# Anionic polar metabolites detected in the Antarctic sea-ice diatom Nitzschia lecointei at -1 °C and salinity 32

Axenic cultures of the Antarctic sea-ice diatom Nitzschia lecointei were grown at -1 °C and salinity 32, conditions close to those of cold sea ice. Cells were collected on filters, extracted, and polar metabolites were measured by targeted HILIC LC-MS on a triple quadrupole in negative ion mode.

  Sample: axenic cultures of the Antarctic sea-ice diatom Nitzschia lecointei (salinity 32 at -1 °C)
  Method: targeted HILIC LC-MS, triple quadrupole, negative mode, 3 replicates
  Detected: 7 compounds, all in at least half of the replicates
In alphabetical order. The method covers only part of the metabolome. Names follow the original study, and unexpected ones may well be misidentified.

  Cysteic acid
  FAD
  Fructose 6-phosphate
  Glucose 6-phosphate
  NAD+
  UDP-glucosamine
  UDP-glucose

The listed compounds include the sugar phosphates glucose 6-phosphate and fructose 6-phosphate, the nucleotide sugars UDP-glucose and UDP-glucosamine, the redox cofactors NAD+ and FAD, and the sulfonate cysteic acid. The list is not ranked by amount.